Title: SM 18:1;O2/22:0

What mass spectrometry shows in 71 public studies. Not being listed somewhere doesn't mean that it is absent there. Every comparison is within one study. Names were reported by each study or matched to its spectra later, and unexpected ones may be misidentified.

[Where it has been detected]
- blood plasma (Homo sapiens); 9 studies
- liver (Mus musculus); 7 studies
- blood serum (Mus musculus); 6 studies
- blood plasma (Mus musculus); 5 studies
- blood serum (Homo sapiens); 3 studies
- cerebral cortex (Mus musculus); 3 studies
- feces (Homo sapiens); 2 studies
- skeletal muscle (Mus musculus); 2 studies
- cecal contents (Mus musculus); 2 studies
- bone marrow-derived macrophages (Mus musculus); 2 studies
- cerebrum (Mus musculus); 2 studies
- right ventricle (Ovis aries); 2 studies
- larva (Danio rerio); 1 study
- dried blood spots (Homo sapiens); 1 study
- liver (Homo sapiens); 1 study
- urine (Homo sapiens); 1 study
- dermal fibroblasts (Homo sapiens); 1 study
- esophagus (Homo sapiens); 1 study
- Jurkat cells (Homo sapiens); 1 study
- activated T cell blasts (Homo sapiens); 1 study
- bone (Homo sapiens); 1 study
- brain organoids (Homo sapiens); 1 study
- superior frontal grey matter (Homo sapiens); 1 study
- superior frontal white matter (Homo sapiens); 1 study
- superior parietal grey matter (Homo sapiens); 1 study
- superior parietal white matter (Homo sapiens); 1 study
- hippocampus (Homo sapiens); 1 study
- HCT116 spheroids (Homo sapiens); 1 study
- HT-29 spheroids (Homo sapiens); 1 study
- MCF-7 cells (Homo sapiens); 1 study
- T-47D cells (Homo sapiens); 1 study
- A549 cells (Homo sapiens); 1 study
- temporal cortex (Brodmann area 38) (Homo sapiens); 1 study
- dorsolateral prefrontal cortex (Homo sapiens); 1 study
- glioblastoma stem cells (Homo sapiens); 1 study
- brain (Mesocricetus auratus); 1 study
- heart (Mus musculus); 1 study
- adrenal gland (Mus musculus); 1 study
- brown adipose tissue (Mus musculus); 1 study
- eye (Mus musculus); 1 study
- kidney (Mus musculus); 1 study
- small intestine (Mus musculus); 1 study
- testis (Mus musculus); 1 study
- white adipose tissue (Mus musculus); 1 study
- epididymal adipose tissue (Mus musculus); 1 study
- cecum (Mus musculus); 1 study
- cecum (Mus musculus with Bacteroides thetaiotaomicron); 1 study
- RAW264.7 cells (Mus musculus); 1 study
- liver tumor (Mus musculus); 1 study
- cortical neurons (Mus musculus); 1 study
- cerebellum (Mus musculus); 1 study
- hippocampus (Mus musculus); 1 study
- hypothalamus (Mus musculus); 1 study
- medulla (Mus musculus); 1 study
- midbrain (Mus musculus); 1 study
- olfactory bulb (Mus musculus); 1 study
- pons (Mus musculus); 1 study
- thalamus (Mus musculus); 1 study
- basal ganglia (Mus musculus); 1 study
- ear skin (Mus musculus); 1 study
- blood serum (Mus musculus with Toxoplasma gondii); 1 study
- lung (Mus musculus); 1 study
- lung (Mus musculus with Mycobacterium tuberculosis); 1 study
- inguinal adipose tissue (Mus musculus); 1 study
- perigonadal adipose tissue (Mus musculus); 1 study
- mPDAC1 cells (Mus musculus); 1 study
- pancreatic cancer cells (Mus musculus); 1 study
- extensor digitorum longus muscle (Mus musculus); 1 study
- soleus muscle (Mus musculus); 1 study
- CD4+ T cells (Mus musculus); 1 study
- portal vein plasma (Mus musculus); 1 study
- spinal cord (Mus musculus); 1 study
- spleen (Myotis lucifugus); 1 study
- spleen (Myotis lucifugus with Pseudogymnoascus destructans); 1 study
- white adipose tissue (Myotis lucifugus); 1 study
- feces (microbial community with Homo sapiens); 1 study

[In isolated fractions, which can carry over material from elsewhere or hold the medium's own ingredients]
- SH-SY5Y cells, endolysosomes (Homo sapiens); 1 study
- U2OS cells, mitochondria (Homo sapiens); 1 study
- U2OS cells, SMA-solubilized mitochondrial membranes (Homo sapiens); 1 study
- frontal cortex, extracellular vesicles (Homo sapiens); 1 study
- RAW264.7 cells, dense microsomes (Mus musculus); 1 study
- RAW264.7 cells, mitochondria (Mus musculus); 1 study
- RAW264.7 cells, nucleus (Mus musculus); 1 study
- RAW264.7 cells, plasma membrane (Mus musculus); 1 study
- heart, mitochondria (Mus musculus); 1 study

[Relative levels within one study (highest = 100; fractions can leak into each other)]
- Mus musculus: medulla 100, pons 83, thalamus 59, cerebellum 55, down to hippocampus 24

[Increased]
- pansteatitis vs healthy, in males [adipose tissue of wild-caught male Mozambique tilapia from Loskop Dam]: 6.4x (n=9)
- fasted vs fed in TgL mice after tamoxifen [serum of adult mice]: 1.9x (n=4)
- TLR3 ligand (48 h) vs untreated, TRIF knockout [bone marrow-derived macrophages from C57BL/6J mice]: 1.5x (n=4)
- metronidazole vs placebo, both on high-fat diet [cecal contents of C57BL/6J mice]: 3.5x (n=4)
- vancomycin vs placebo, both on high-fat diet [cecal contents of C57BL/6J mice]: 5.2x (n=4)
- CMPD1 (25 µM, 14 days) persister cells vs untreated parent cells [human RKI1 patient-derived glioblastoma stem cells]: 2.9x (n=3)
- high-fat diet vs control diet after lactation, control diet from mother and during lactation [liver of adult male C57BL/6JRcc mice]: 1.9x (n=3)
- giredestrant (14 days) vs DMSO [human MCF-7 breast cancer cells]: 1.9x (n=4)

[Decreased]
- cirrhosis vs normal liver histology [blood plasma from adult patients undergoing surgery]: 2.4x (n=20)
- db/db diabetic vs db/m control, both at night (ZT17) [EDTA blood plasma of 10-month-old male db/db mice vs EDTA blood plasma of 10-month-old male db/m mice]: 1.9x (n=3)
- deoxycholic acid in drinking water vs plain water, both on chow diet [serum of adult male C57BL/6 mice]: 1.7x (n=11)
- Th17 conditions vs no added cytokines, wild type [in vitro differentiated CD4+ T cells from wild-type C57BL/6 mice]: 3.3x (n=3)
- vegan diet vs omnivore diet [stool of healthy adult volunteers]: 3.1x (n=8)
- Fads2 knockout vs wild type [liver of 8-10 week old male C57BL/6J mice]: 2.3x (n=3)
- aged (112 weeks) vs young (8 weeks) [liver of male C57BL/6J mice]: 1.9x (n=5)
- alpha-eleostearic acid (50 uM, 24 h) vs vehicle, in TIFM [mouse pancreatic ductal adenocarcinoma mPDAC1 cells cultured in tumor interstitial fluid medium (TIFM)]: 1.9x (n=3)
- lipid-depleted vs lipid-replete serum, in TIFM + arginine [KrasG12D; Trp53-null mouse pancreatic ductal adenocarcinoma cells (mPDAC1) cultured in TIFM supplemented with 1.149 mM arginine]: 2x (n=3)